## Tetratricopeptide repeat domain 9B (Ttc9b), Rattus norvegicus

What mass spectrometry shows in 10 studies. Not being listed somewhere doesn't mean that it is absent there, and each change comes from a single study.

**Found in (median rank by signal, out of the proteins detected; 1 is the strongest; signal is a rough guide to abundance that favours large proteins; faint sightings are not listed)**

- hippocampus — no. 3000 of 6400 (4 studies, 1900 to 3600)
- nucleus accumbens — no. 3100 of 5900 (2 studies, 3000 to 3200)
- medial prefrontal cortex — no. 2800 of 4500 (1 study)
- frontal cortex — no. 3300 of 4800 (1 study)
- cerebellum molecular layer — no. 3500 of 5100 (1 study)

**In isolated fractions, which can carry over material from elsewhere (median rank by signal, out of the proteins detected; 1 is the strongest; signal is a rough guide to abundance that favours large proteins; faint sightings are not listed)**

- brain, synaptic vesicles — no. 790 of 3200 (1 study)

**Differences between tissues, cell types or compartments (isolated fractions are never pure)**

- synaptic vesicle fraction vs synaptosome fraction, in Rattus norvegicus brain: 13× higher (n=3)